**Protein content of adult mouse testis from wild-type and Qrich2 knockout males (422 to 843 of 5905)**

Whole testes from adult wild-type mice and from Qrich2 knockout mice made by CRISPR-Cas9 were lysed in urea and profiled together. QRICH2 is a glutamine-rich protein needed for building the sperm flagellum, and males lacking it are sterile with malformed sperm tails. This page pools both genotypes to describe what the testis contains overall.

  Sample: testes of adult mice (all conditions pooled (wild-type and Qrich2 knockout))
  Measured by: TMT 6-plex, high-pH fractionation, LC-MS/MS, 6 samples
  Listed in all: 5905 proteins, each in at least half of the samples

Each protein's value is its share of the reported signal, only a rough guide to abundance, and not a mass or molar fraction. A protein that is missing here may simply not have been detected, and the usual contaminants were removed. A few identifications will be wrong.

| gene | protein | amount (%) |
| --- | --- | --- |
| Dnm2 | Dynamin-2 | 0.051 |
| Ptgr1 | Prostaglandin reductase 1 | 0.051 |
| Ift81 | Intraflagellar transport protein 81 homolog | 0.051 |
| Cep72 | Centrosomal protein of 72 kDa | 0.05 |
| Son | Protein SON | 0.05 |
| Taldo1 | Transaldolase | 0.05 |
| Rbmxl2 |  | 0.05 |
| Atp5if1 | ATPase inhibitor, mitochondrial | 0.05 |
| Dctn1 | Dynactin subunit 1 | 0.05 |
| Gkap1 | G kinase-anchoring protein 1 | 0.05 |
| Hagh | Hydroxyacylglutathione hydrolase, mitochondrial | 0.05 |
| Phb2 | Prohibitin-2 | 0.05 |
| Capzb | F-actin-capping protein subunit beta | 0.05 |
| Hdac6 | Protein deacetylase HDAC6 | 0.05 |
| Srrt | Serrate RNA effector molecule homolog | 0.05 |
| Hnrnpa1 | Heterogeneous nuclear ribonucleoprotein A1 | 0.05 |
| Atr | Serine/threonine-protein kinase ATR | 0.049 |
| Eif4g3 | Eukaryotic translation initiation factor 4 gamma 3 | 0.049 |
| Serpina1d | Alpha-1-antitrypsin 1-4 | 0.049 |
| Etfa | Electron transfer flavoprotein subunit alpha, mitochondrial | 0.049 |
| Pc | Pyruvate carboxylase, mitochondrial | 0.049 |
| Septin7 | Septin-7 | 0.049 |
| Slc25a3 | Solute carrier family 25 member 3 | 0.049 |
| Smarca5 | SWI/SNF-related matrix-associated actin-dependent regulator of chromatin subfamily A member 5 | 0.049 |
| Pgk1 | Phosphoglycerate kinase 1 | 0.049 |
| Hdlbp | Vigilin | 0.049 |
| Khdrbs1 | KH domain-containing, RNA-binding, signal transduction-associated protein 1 | 0.049 |
| Psma3 | Proteasome subunit alpha type-3 | 0.049 |
| Smchd1 | Structural maintenance of chromosomes flexible hinge domain-containing protein 1 | 0.049 |
| Anxa6 | Annexin A6 | 0.049 |
| Sh3d21 | SH3 domain-containing protein 21 | 0.049 |
| Nploc4 | Nuclear protein localization protein 4 homolog | 0.049 |
| Sf3a1 | Splicing factor 3A subunit 1 | 0.049 |
| Supt5h | Transcription elongation factor SPT5 | 0.049 |
| G6pdx | Glucose-6-phosphate 1-dehydrogenase X | 0.048 |
| Prkar2a | cAMP-dependent protein kinase type II-alpha regulatory subunit | 0.048 |
| Lgals1 | Galectin-1 | 0.048 |
| Hars1 | Histidine--tRNA ligase, cytoplasmic | 0.048 |
| Psmd6 | 26S proteasome non-ATPase regulatory subunit 6 | 0.048 |
| Acsf2 | Medium-chain acyl-CoA ligase ACSF2, mitochondrial | 0.048 |
| Atp6v1a | V-type proton ATPase catalytic subunit A | 0.048 |
| Scrib | Protein scribble homolog | 0.048 |
| Rps7 | Small ribosomal subunit protein eS7 | 0.048 |
| Adk | Adenosine kinase | 0.048 |
| Col6a5 | Collagen alpha-5(VI) chain | 0.047 |
| Odad2 | Outer dynein arm-docking complex subunit 2 | 0.047 |
| Anxa5 | Annexin A5 | 0.047 |
| Atxn2l | Ataxin 2-like | 0.047 |
| Mdc1 | Mediator of DNA damage checkpoint protein 1 | 0.047 |
| Wnk1 | Serine/threonine-protein kinase WNK1 | 0.047 |
| Espn | Espin | 0.047 |
| Myo7a | Unconventional myosin-VIIa | 0.047 |
| Crybg3 | Beta/gamma crystallin domain-containing protein 3 | 0.047 |
| Ehd1 | EH domain-containing protein 1 | 0.047 |
| Sf3a3 | Splicing factor 3A subunit 3 | 0.047 |
| Cad | Multifunctional protein CAD | 0.047 |
| Cttn | Src substrate cortactin | 0.047 |
| Usp4 | Ubiquitin carboxyl-terminal hydrolase 4 | 0.047 |
| Tpt1 | Translationally-controlled tumor protein | 0.047 |
| Ldha | L-lactate dehydrogenase A chain | 0.047 |
| Ugp2 | UTP--glucose-1-phosphate uridylyltransferase | 0.046 |
| Serpina3k | Serine protease inhibitor A3K | 0.046 |
| Yars1 | Tyrosine--tRNA ligase, cytoplasmic | 0.046 |
| Btaf1 | B-TFIID TATA-box binding protein associated factor 1 | 0.046 |
| Eif3l | Eukaryotic translation initiation factor 3 subunit L | 0.046 |
| Psmd12 | 26S proteasome non-ATPase regulatory subunit 12 | 0.046 |
| Strap | Serine-threonine kinase receptor-associated protein | 0.046 |
| Vdac3 | Non-selective voltage-gated ion channel VDAC3 | 0.046 |
| Tpi1 | Triosephosphate isomerase | 0.046 |
| Cyct | Cytochrome c, testis-specific | 0.046 |
| Dbi | Acyl-CoA-binding protein | 0.046 |
| Bzw1 | eIF5-mimic protein 2 | 0.046 |
| Elob | Elongin-B | 0.046 |
| Eif3b | Eukaryotic translation initiation factor 3 subunit B | 0.046 |
| Srrm2 | Serine/arginine repetitive matrix protein 2 | 0.046 |
| Sf3b2 | Splicing factor 3B subunit 2 | 0.045 |
| Ncoa5 | Nuclear receptor coactivator 5 | 0.045 |
| Akr7a2 | Aflatoxin B1 aldehyde reductase member 2 | 0.045 |
| Rps2 | Small ribosomal subunit protein uS5 | 0.045 |
| Cnot1 | CCR4-NOT transcription complex subunit 1 | 0.045 |
| Atad3a | ATPase family AAA domain-containing protein 3A | 0.045 |
| Rpn2 | Dolichyl-diphosphooligosaccharide--protein glycosyltransferase subunit 2 | 0.045 |
| Ropn1l | Ropporin-1-like protein | 0.045 |
| Cox5b | Cytochrome c oxidase subunit 5B, mitochondrial | 0.045 |
| Lamc1 | Laminin subunit gamma-1 | 0.045 |
| Rps3 | Small ribosomal subunit protein uS3 | 0.045 |
| Ybx2 | Y-box-binding protein 2 | 0.045 |
| Trap1 | Heat shock protein 75 kDa, mitochondrial | 0.045 |
| Sf3b3 | Splicing factor 3B subunit 3 | 0.045 |
| Sh3gl1 | Endophilin-A2 | 0.045 |
| Aldh7a1 | Alpha-aminoadipic semialdehyde dehydrogenase | 0.045 |
| Eif4a1 | Eukaryotic initiation factor 4A-I | 0.044 |
| Rps3a | Small ribosomal subunit protein eS1 | 0.044 |
| Sbno1 | Protein strawberry notch homolog 1 | 0.044 |
| Fus | RNA-binding protein FUS | 0.044 |
| Psme4 | Proteasome activator complex subunit 4 | 0.044 |
| Rcn2 | Reticulocalbin-2 | 0.044 |
| Gykl1 | glycerol kinase | 0.044 |
| Eif5a/Eif5a2 | Eukaryotic translation initiation factor 5A-1 | 0.044 |
| Adam2 | Disintegrin and metalloproteinase domain-containing protein 2 | 0.044 |
| Col6a2 | Collagen alpha-2(VI) chain | 0.044 |
| Ccdc13 | Coiled-coil domain-containing protein 13 | 0.044 |
| Cdc42bpb | Serine/threonine-protein kinase MRCK beta | 0.044 |
| Rsph1 | Radial spoke head 1 homolog | 0.044 |
| Pzp | Pregnancy zone protein | 0.044 |
| Cimip4 | Ciliary microtubule inner protein 4 | 0.044 |
| Rnf17 | RING finger protein 17 | 0.044 |
| Ythdc2 | 3'-5' RNA helicase YTHDC2 | 0.044 |
| Coro1b | Coronin-1B | 0.044 |
| Asns | Asparagine synthetase [glutamine-hydrolyzing] | 0.044 |
| Cfap36 | Cilia- and flagella-associated protein 36 | 0.043 |
| Eif4g2 | Eukaryotic translation initiation factor 4 gamma 2 | 0.043 |
| Sec23ip | SEC23-interacting protein | 0.043 |
| Pygb | Glycogen phosphorylase, brain form | 0.043 |
| Gbf1 | Golgi-specific brefeldin A-resistance guanine nucleotide exchange factor 1 | 0.043 |
| Vapb | Vesicle-associated membrane protein-associated protein B | 0.043 |
| Hnrnpa0 | Heterogeneous nuclear ribonucleoprotein A0 | 0.043 |
| Slc3a2 | Amino acid transporter heavy chain SLC3A2 | 0.043 |
| Hnrnpul2 | Heterogeneous nuclear ribonucleoprotein U-like protein 2 | 0.043 |
| Prmt5 | Protein arginine N-methyltransferase 5 | 0.043 |
| Idh3a | Isocitrate dehydrogenase [NAD] subunit alpha, mitochondrial | 0.043 |
| Tomm70 | Mitochondrial import receptor subunit TOM70 | 0.043 |
| Bag6 | Large proline-rich protein BAG6 | 0.043 |
| Erh | Enhancer of rudimentary homolog | 0.043 |
| U2surp | U2 snRNP-associated SURP motif-containing protein | 0.043 |
| Tjp1 | Tight junction protein 1 | 0.043 |
| Uqcrc1 | Cytochrome b-c1 complex subunit 1, mitochondrial | 0.043 |
| Eif3c | Eukaryotic translation initiation factor 3 subunit C | 0.043 |
| Abcd3 | ATP-binding cassette sub-family D member 3 | 0.042 |
| Clu | Clusterin | 0.042 |
| Rcc2 | Protein RCC2 | 0.042 |
| Coro1c | Coronin-1C | 0.042 |
| Tbca | Tubulin-specific chaperone A | 0.042 |
| Elavl1 | ELAV-like protein 1 | 0.042 |
| Ptges3 | Prostaglandin E synthase 3 | 0.042 |
| Selenbp1/Selenbp2 | Methanethiol oxidase | 0.042 |
| Snd1 | Staphylococcal nuclease domain-containing protein 1 | 0.042 |
| Gart | Trifunctional purine biosynthetic protein adenosine-3 | 0.042 |
| Pask | PAS domain-containing serine/threonine-protein kinase | 0.042 |
| Atp6v1b2 | V-type proton ATPase subunit B, brain isoform | 0.042 |
| Sap18 | Histone deacetylase complex subunit SAP18 | 0.042 |
| Cald1 | Caldesmon 1 | 0.042 |
| Ide | Insulin-degrading enzyme | 0.042 |
| Prep | Prolyl endopeptidase | 0.041 |
| Tpm1 | Tropomyosin 1, alpha | 0.041 |
| Tcerg1 | Transcription elongation regulator 1 | 0.041 |
| Nsf | Vesicle-fusing ATPase | 0.041 |
| Cul5 | Cullin-5 | 0.041 |
| Ppp2r1a | Serine/threonine-protein phosphatase 2A 65 kDa regulatory subunit A alpha isoform | 0.041 |
| Tekt4 | Tektin-4 | 0.041 |
| Lasp1 | LIM and SH3 domain protein 1 | 0.041 |
| Ssb | Lupus La protein homolog | 0.041 |
| Etfdh | Electron transfer flavoprotein-ubiquinone oxidoreductase, mitochondrial | 0.041 |
| Dync1li2 | Cytoplasmic dynein 1 light intermediate chain 2 | 0.041 |
| Cyp11a1 | Cholesterol side-chain cleavage enzyme, mitochondrial | 0.041 |
| Pitrm1 | Presequence protease, mitochondrial | 0.041 |
| Pabpc6 | Polyadenylate-binding protein | 0.041 |
| Atic | Bifunctional purine biosynthesis protein ATIC | 0.041 |
| Ccar2 | Cell cycle and apoptosis regulator protein 2 | 0.041 |
| Ppp1cb | Serine/threonine-protein phosphatase PP1-beta catalytic subunit | 0.041 |
| Bcap29 | B-cell receptor-associated protein 29 | 0.04 |
| Nid1 | Nidogen-1 | 0.04 |
| Npepps | Puromycin-sensitive aminopeptidase | 0.04 |
| Prkaca | cAMP-dependent protein kinase catalytic subunit alpha | 0.04 |
| Wdr1 | WD repeat-containing protein 1 | 0.04 |
| Fubp1 | Far upstream element-binding protein 1 | 0.04 |
| Atp5f1c | ATP synthase F(1) complex subunit gamma, mitochondrial | 0.04 |
| Spesp1 | Sperm equatorial segment protein 1 | 0.04 |
| Supt16h | FACT complex subunit SPT16 | 0.04 |
| Pnn | Pinin | 0.04 |
| Akr1cl | Aldo-keto reductase family 1, member C-like | 0.04 |
| Psmd13 | 26S proteasome non-ATPase regulatory subunit 13 | 0.04 |
| Rab11b | Ras-related protein Rab-11B | 0.04 |
| Aco1 | Cytoplasmic aconitate hydratase | 0.04 |
| Glod4 | Glyoxalase domain-containing protein 4 | 0.04 |
| Nup98 | Nuclear pore complex protein Nup98-Nup96 | 0.04 |
| Rab2a | Ras-related protein Rab-2A | 0.04 |
| Dnajc13 | DnaJ heat shock protein family (Hsp40) member C13 | 0.039 |
| Psma4 | Proteasome subunit alpha type-4 | 0.039 |
| Srsf6 | Serine/arginine-rich splicing factor 6 | 0.039 |
| Aldh1b1 | Aldehyde dehydrogenase X, mitochondrial | 0.039 |
| Ranbp1 | Ran-specific GTPase-activating protein | 0.039 |
| Psap | Sulfated glycoprotein 1 | 0.039 |
| Eps15 | Epidermal growth factor receptor substrate 15 | 0.039 |
| Isyna1 | Inositol-3-phosphate synthase 1 | 0.039 |
| Mcm3 | DNA replication licensing factor MCM3 | 0.039 |
| Pfn1 | Profilin-1 | 0.039 |
| Syce1 | Synaptonemal complex central element protein 1 | 0.039 |
| Pgm3 | Phosphoacetylglucosamine mutase | 0.039 |
| Etf1 | Eukaryotic peptide chain release factor subunit 1 | 0.039 |
| Fbn1 | Fibrillin-1 | 0.039 |
| Fgb | Fibrinogen beta chain | 0.039 |
| Smc3 | Structural maintenance of chromosomes protein 3 | 0.039 |
| Dnaaf1 | Dynein axonemal assembly factor 1 | 0.039 |
| Uba3 | NEDD8-activating enzyme E1 catalytic subunit | 0.039 |
| Ddost | Dolichyl-diphosphooligosaccharide--protein glycosyltransferase 48 kDa subunit | 0.039 |
| Rbbp4 | Histone-binding protein RBBP4 | 0.039 |
| Copb1 | Coatomer subunit beta | 0.039 |
| Lonp1 | Lon protease homolog, mitochondrial | 0.039 |
| Tcp11 | T-complex protein 11 | 0.039 |
| Cenpv | Centromere protein V | 0.039 |
| Hnrnpab | Heterogeneous nuclear ribonucleoprotein A/B | 0.038 |
| Scml2 | Scm polycomb group protein like 2 | 0.038 |
| RTRAF | RNA transcription, translation and transport factor protein | 0.038 |
| Erp44 | Endoplasmic reticulum resident protein 44 | 0.038 |
| Pdxdc1 | Pyridoxal-dependent decarboxylase domain-containing protein 1 | 0.038 |
| Eif2s1 | Eukaryotic translation initiation factor 2 subunit 1 | 0.038 |
| Tax1bp1 | Tax1-binding protein 1 homolog | 0.038 |
| Rpl10a | Large ribosomal subunit protein uL1 | 0.038 |
| Acsl6 | Long-chain-fatty-acid--CoA ligase 6 | 0.038 |
| Prrc2a | Protein PRRC2A | 0.038 |
| Csl | Citrate synthase | 0.038 |
| Acot9/Acot10 | Acyl-coenzyme A thioesterase 9, mitochondrial | 0.038 |
| Psmb3 | Proteasome subunit beta type-3 | 0.038 |
| Ola1 | Obg-like ATPase 1 | 0.038 |
| Dctn2 | Dynactin subunit 2 | 0.038 |
| Psmd11 | 26S proteasome non-ATPase regulatory subunit 11 | 0.038 |
| Tns1 | Tensin-1 | 0.038 |
| Acyp1 | Acylphosphatase-1 | 0.038 |
| Uso1 | General vesicular transport factor p115 | 0.038 |
| Ap2b1 | AP-2 complex subunit beta | 0.038 |
| Tardbp | TAR DNA-binding protein 43 | 0.038 |
| Eif3i | Eukaryotic translation initiation factor 3 subunit I | 0.038 |
| Nono | Non-POU domain-containing octamer-binding protein | 0.038 |
| Ddx42 | ATP-dependent RNA helicase DDX42 | 0.038 |
| Tagln | Transgelin | 0.038 |
| Git1 | ARF GTPase-activating protein GIT1 | 0.038 |
| Pitpna | Phosphatidylinositol transfer protein alpha isoform | 0.038 |
| Sdhb | Succinate dehydrogenase [ubiquinone] iron-sulfur subunit, mitochondrial | 0.037 |
| Ndufv1 | NADH dehydrogenase [ubiquinone] flavoprotein 1, mitochondrial | 0.037 |
| Nsfl1c | NSFL1 cofactor p47 | 0.037 |
| Atp1a4 | Sodium/potassium-transporting ATPase subunit alpha-4 | 0.037 |
| Slc25a1 | Tricarboxylate transport protein, mitochondrial | 0.037 |
| Acrv1 | Acrosomal protein SP-10 | 0.037 |
| Sugt1 | Protein SGT1 homolog | 0.037 |
| Glud1 | Glutamate dehydrogenase 1, mitochondrial | 0.037 |
| Aifm1 | Apoptosis-inducing factor 1, mitochondrial | 0.037 |
| Idh3b | Isocitrate dehydrogenase [NAD] subunit, mitochondrial | 0.037 |
| Uba1y | Ubiquitin-like modifier-activating enzyme 1 Y | 0.037 |
| Ppt1 | Palmitoyl-protein thioesterase 1 | 0.037 |
| Kif3a | Kinesin-like protein KIF3A | 0.037 |
| Sycp3 | Synaptonemal complex protein 3 | 0.037 |
| Scamp1 | Secretory carrier-associated membrane protein 1 | 0.037 |
| Hk2 | Hexokinase-2 | 0.037 |
| Rpl11 | Large ribosomal subunit protein uL5 | 0.037 |
| Rab6a/Rab6b | Ras-related protein Rab-6A | 0.037 |
| Smc4 | Structural maintenance of chromosomes protein 4 | 0.037 |
| Gatm | Glycine amidinotransferase, mitochondrial | 0.036 |
| Vdac1 | Non-selective voltage-gated ion channel VDAC1 | 0.036 |
| Got2 | Aspartate aminotransferase, mitochondrial | 0.036 |
| Qdpr | Dihydropteridine reductase | 0.036 |
| Dpysl5 | Dihydropyrimidinase-related protein 5 | 0.036 |
| Ccdc136 | Coiled-coil domain-containing protein 136 | 0.036 |
| Vcpip1 | Deubiquitinating protein VCPIP1 | 0.036 |
| Gfpt1 | Glutamine--fructose-6-phosphate aminotransferase [isomerizing] 1 | 0.036 |
| Tbcb | Tubulin-folding cofactor B | 0.036 |
| Fkbp2 | Peptidyl-prolyl cis-trans isomerase FKBP2 | 0.036 |
| Eef1b | Elongation factor 1-beta | 0.036 |
| Hmgb1 | High mobility group protein B1 | 0.036 |
| Ube2m | NEDD8-conjugating enzyme Ubc12 | 0.036 |
| Ero1b | ERO1-like protein beta | 0.036 |
| Ywhab | 14-3-3 protein beta/alpha | 0.036 |
| Mthfd1 | C-1-tetrahydrofolate synthase, cytoplasmic | 0.036 |
| Suclg2 | Succinate--CoA ligase [GDP-forming] subunit beta, mitochondrial | 0.036 |
| Tmed2 | Transmembrane emp24 domain-containing protein 2 | 0.036 |
| Rdh11 | Retinol dehydrogenase 11 | 0.036 |
| Pmm2 | Phosphomannomutase 2 | 0.036 |
| Cox4i1 | Cytochrome c oxidase subunit 4 isoform 1, mitochondrial | 0.036 |
| Ppib | Peptidyl-prolyl cis-trans isomerase B | 0.036 |
| Zp3r | Zona pellucida sperm-binding protein 3 receptor | 0.036 |
| Cox6c | Cytochrome c oxidase subunit 6C | 0.036 |
| Actn1 | Alpha-actinin-1 | 0.036 |
| Bpnt1 | 3'(2'),5'-bisphosphate nucleotidase 1 | 0.036 |
| Golga3 | Golgin subfamily A member 3 | 0.036 |
| Alyref | THO complex subunit 4 | 0.036 |
| Prdx2 | Peroxiredoxin-2 | 0.035 |
| Lig3 | DNA ligase 3 | 0.035 |
| Psmd4 | 26S proteasome non-ATPase regulatory subunit 4 | 0.035 |
| Api5 | Apoptosis inhibitor 5 | 0.035 |
| Meig1 | Meiosis-expressed gene 1 protein | 0.035 |
| Adh5 | Alcohol dehydrogenase class-3 | 0.035 |
| Farsa | Phenylalanine--tRNA ligase alpha subunit | 0.035 |
| Idh2 | Isocitrate dehydrogenase [NADP], mitochondrial | 0.035 |
| Rps5 | Small ribosomal subunit protein uS7 | 0.035 |
| Mpi | Mannose-6-phosphate isomerase | 0.035 |
| Mcm5 | DNA replication licensing factor MCM5 | 0.035 |
| Rad23b | UV excision repair protein RAD23 homolog B | 0.035 |
| Pfas | Phosphoribosylformylglycinamidine synthase | 0.035 |
| Ift74 | Intraflagellar transport protein 74 homolog | 0.035 |
| Rplp0 | Large ribosomal subunit protein uL10 | 0.035 |
| Aldoart2 | Fructose-bisphosphate aldolase | 0.035 |
| Mapre1 | Microtubule-associated protein RP/EB family member 1 | 0.035 |
| Phgdh | D-3-phosphoglycerate dehydrogenase | 0.035 |
| Cirbp | Cold-inducible RNA-binding protein | 0.035 |
| Cfap57 | Cilia- and flagella-associated protein 57 | 0.035 |
| Pgm1 | Phosphoglucomutase-1 | 0.035 |
| Uchl5 | Ubiquitin carboxyl-terminal hydrolase isozyme L5 | 0.035 |
| Setx | Probable helicase senataxin | 0.035 |
| Hspb1 | Heat shock protein beta-1 | 0.035 |
| Prpf6 | Pre-mRNA-processing factor 6 | 0.035 |
| Dazap1 | DAZ-associated protein 1 | 0.035 |
| Ndufa10 | NADH dehydrogenase [ubiquinone] 1 alpha subcomplex subunit 10, mitochondrial | 0.035 |
| Caprin1 | Caprin-1 | 0.035 |
| Ecpas | Proteasome adapter and scaffold protein ECM29 | 0.035 |
| Eif5 | Eukaryotic translation initiation factor 5 | 0.035 |
| Psma5 | Proteasome subunit alpha type-5 | 0.035 |
| Gnpda1 | Glucosamine-6-phosphate deaminase 1 | 0.035 |
| Plb1 | Phospholipase B1, membrane-associated | 0.034 |
| Art3 | NAD(P)(+)--arginine ADP-ribosyltransferase | 0.034 |
| Pcca | Propionyl-CoA carboxylase alpha chain, mitochondrial | 0.034 |
| Psma8 | Proteasome subunit alpha type-8 | 0.034 |
| Prkcsh | Glucosidase 2 subunit beta | 0.034 |
| Cops4 | COP9 signalosome complex subunit 4 | 0.034 |
| Kng1 | Kininogen-1 | 0.034 |
| Dnajc10 | DnaJ homolog subfamily C member 10 | 0.034 |
| Gnai2 | Guanine nucleotide-binding protein G(i) subunit alpha-2 | 0.034 |
| Actc1/Acta1 | Actin, alpha cardiac muscle 1 | 0.034 |
| Srsf3 | Serine/arginine-rich splicing factor 3 | 0.034 |
| Ces1d | Carboxylesterase 1D | 0.034 |
| Mtrex | Exosome RNA helicase MTR4 | 0.034 |
| Shmt1 | Serine hydroxymethyltransferase, cytosolic | 0.034 |
| Mia3 | Transport and Golgi organization protein 1 homolog | 0.034 |
| Dnah12 | Dynein axonemal heavy chain 12 | 0.034 |
| Srsf2 | Serine/arginine-rich splicing factor 2 | 0.034 |
| Lama1 | Laminin subunit alpha-1 | 0.034 |
| Eif2s3x | Eukaryotic translation initiation factor 2 subunit 3, X-linked | 0.034 |
| Larp1 | La-related protein 1 | 0.034 |
| Smc1b | Structural maintenance of chromosomes protein 1B | 0.034 |
| Prpf19 | Pre-mRNA-processing factor 19 | 0.034 |
| Rnpep | Aminopeptidase B | 0.034 |
| Cdc37 | Hsp90 co-chaperone Cdc37 | 0.034 |
| Gc | Vitamin D-binding protein | 0.034 |
| Sccpdh | Saccharopine dehydrogenase-like oxidoreductase | 0.034 |
| Csnk2a2 | Casein kinase II subunit alpha' | 0.034 |
| Dnah1 | Dynein axonemal heavy chain 1 | 0.034 |
| Skp1 | S-phase kinase-associated protein 1 | 0.034 |
| Glg1 | Golgi apparatus protein 1 | 0.034 |
| Pcna | Proliferating cell nuclear antigen | 0.034 |
| Psmd14 | 26S proteasome non-ATPase regulatory subunit 14 | 0.033 |
| Clip1 | CAP-Gly domain-containing linker protein 1 | 0.033 |
| Cat | Catalase | 0.033 |
| Rps15a | Small ribosomal subunit protein uS8 | 0.033 |
| Opa1 | Dynamin-like GTPase OPA1, mitochondrial | 0.033 |
| Basp1 | Brain acid soluble protein 1 | 0.033 |
| Prmt1 | Protein arginine N-methyltransferase 1 | 0.033 |
| Luc7l2 | Putative RNA-binding protein Luc7-like 2 | 0.033 |
| Ube2n | Ubiquitin-conjugating enzyme E2 N | 0.033 |
| Rhoa | Transforming protein RhoA | 0.033 |
| Gsta3 | Glutathione S-transferase A3 | 0.033 |
| Hnrnpll | Heterogeneous nuclear ribonucleoprotein L-like | 0.033 |
| Rap1b | Ras-related protein Rap-1b | 0.033 |
| Znf638 | Zinc finger protein 638 | 0.033 |
| Arfgef2 | Brefeldin A-inhibited guanine nucleotide-exchange protein 2 | 0.033 |
| Ap1g1 | AP-1 complex subunit gamma-1 | 0.033 |
| Actr3 | Actin-related protein 3 | 0.033 |
| Tsga10 | Testis-specific gene 10 protein | 0.033 |
| Pcyt1a | Choline-phosphate cytidylyltransferase A | 0.033 |
| Copg2 | Coatomer subunit gamma-2 | 0.033 |
| Adam32 | Disintegrin and metalloproteinase domain-containing protein 32 | 0.033 |
| Gnb2 | Guanine nucleotide-binding protein G(I)/G(S)/G(T) subunit beta-2 | 0.033 |
| Fhl1 | Four and a half LIM domains protein 1 | 0.033 |
| Diablo | Diablo IAP-binding mitochondrial protein | 0.033 |
| Atp5po | ATP synthase peripheral stalk subunit OSCP, mitochondrial | 0.033 |
| Gstk1 | Glutathione S-transferase kappa 1 | 0.033 |
| Abce1 | ATP-binding cassette sub-family E member 1 | 0.033 |
| Fxr2 | Agenet-like domain-containing protein | 0.033 |
| Gars1 | Glycine--tRNA ligase | 0.033 |
| Kpna2 | Importin subunit alpha-1 | 0.033 |
| Stx12 | Syntaxin-12 | 0.033 |
| Ewsr1 | RNA-binding protein EWS | 0.032 |
| Tgm2 | Protein-glutamine gamma-glutamyltransferase 2 | 0.032 |
| Phb1 | Prohibitin 1 | 0.032 |
| Tdrd9 | ATP-dependent RNA helicase TDRD9 | 0.032 |
| Pdcd4 | Programmed cell death protein 4 | 0.032 |
| Erp29 | Endoplasmic reticulum resident protein 29 | 0.032 |
| Garin3 | Golgi-associated RAB2B interactor protein 3 | 0.032 |
| Serbp1 | SERPINE1 mRNA-binding protein 1 | 0.032 |
| Apoa4 | Apolipoprotein A-IV | 0.032 |
| Larp7 | La-related protein 7 | 0.032 |
| Cyb5r3 | NADH-cytochrome b5 reductase 3 | 0.032 |
| Cct6b | T-complex protein 1 subunit zeta-2 | 0.032 |
| Ptbp2 | Polypyrimidine tract-binding protein 2 | 0.032 |
| Lman2 | Vesicular integral-membrane protein VIP36 | 0.032 |
| Tra2b | Transformer-2 protein homolog beta | 0.032 |
| Ddah1 | N(G),N(G)-dimethylarginine dimethylaminohydrolase 1 | 0.032 |
| Spag1 | Sperm-associated antigen 1 | 0.032 |
| Mcm4 | DNA replication licensing factor MCM4 | 0.032 |
| Sh3glb1 | Endophilin-B1 | 0.032 |
| Cfap52 | Cilia- and flagella-associated protein 52 | 0.032 |
| Usp14 | Ubiquitin carboxyl-terminal hydrolase 14 | 0.032 |
| Eea1 | Early endosome antigen 1 | 0.032 |
| Rps9 | Small ribosomal subunit protein uS4 | 0.032 |
| Ndufaf2 | NADH dehydrogenase [ubiquinone] 1 alpha subcomplex assembly factor 2 | 0.032 |
| Fyco1 | FYVE and coiled-coil domain-containing protein 1 | 0.032 |
| Psmb5 | Proteasome subunit beta type-5 | 0.032 |
| Ufl1 | E3 UFM1-protein ligase 1 | 0.032 |
| Lyar | Cell growth-regulating nucleolar protein | 0.031 |
| Rps12 | Small ribosomal subunit protein eS12 | 0.031 |
| Herc4 | Probable E3 ubiquitin-protein ligase HERC4 | 0.031 |
| Pabpc2 | Polyadenylate-binding protein | 0.031 |
| Ipo4 | Importin-4 | 0.031 |
| Pmpca | Mitochondrial-processing peptidase subunit alpha | 0.031 |
| Tpm2 | Tropomyosin beta chain | 0.031 |
| Prps1 | Ribose-phosphate pyrophosphokinase 1 | 0.031 |
| Nomo1 | BOS complex subunit NOMO1 | 0.031 |
| Sars1 | Serine--tRNA ligase, cytoplasmic | 0.031 |
| Cndp2 | Cytosolic non-specific dipeptidase | 0.031 |
| Puf60 | Poly(U)-binding-splicing factor PUF60 | 0.031 |
| Kpna4 | Importin subunit alpha-3 | 0.031 |
| Ddah2 | Putative hydrolase DDAH2 | 0.031 |
| Pcmt1 | Protein-L-isoaspartate(D-aspartate) O-methyltransferase | 0.031 |
| Smap | Small acidic protein | 0.031 |
| Armc3 | Armadillo repeat containing 3 | 0.031 |
| Eif5b | Eukaryotic translation initiation factor 5B | 0.031 |
| Scfd1 | Sec1 family domain-containing protein 1 | 0.031 |
| Fga | Fibrinogen alpha chain | 0.031 |
| Mesd | LRP chaperone MESD | 0.031 |
| Blmh | Bleomycin hydrolase | 0.031 |
| Mlec | Malectin | 0.031 |
| G3bp2 | Ras GTPase-activating protein-binding protein 2 | 0.031 |
| Dnm1l | Dynamin-1-like protein | 0.031 |
| Wars1 | Tryptophan--tRNA ligase, cytoplasmic | 0.031 |